**flgC (Flagellar basal-body rod protein FlgC) in Escherichia coli**

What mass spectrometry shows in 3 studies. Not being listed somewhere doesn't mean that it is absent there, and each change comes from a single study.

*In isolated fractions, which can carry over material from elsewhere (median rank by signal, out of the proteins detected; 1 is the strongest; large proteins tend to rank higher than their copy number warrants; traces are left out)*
• cultured cells, extracellular vesicles — rank 130 of 750 (1 study)

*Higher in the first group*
• periplasmic hGH production (DsbA signal peptide) vs empty vector, in Escherichia coli W3110 Δrha cells carrying a rhamnose-inducible expression vector, grown in LB: quantified only in DsbA-hGH (n=3)
• periplasmic hGH production (OmpA signal peptide) vs empty vector, in Escherichia coli W3110 Δrha cells carrying a rhamnose-inducible expression vector, grown in LB: quantified only in OmpA-hGH (n=3)

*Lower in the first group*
• tolC ybjP double deletion vs wild type, exponential phase, in Escherichia coli BW25113 cells grown in Mueller Hinton broth, exponential phase: 69-fold (n=3)
• tolC ybjP double deletion vs wild type, stationary phase, in Escherichia coli BW25113 cells grown in Mueller Hinton broth, stationary phase: quantified only in WT stationary (n=3)

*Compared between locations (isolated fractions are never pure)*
• outer membrane vesicles vs parent whole bacteria, in Escherichia coli cultured cells: quantified only in OMVs (n=3)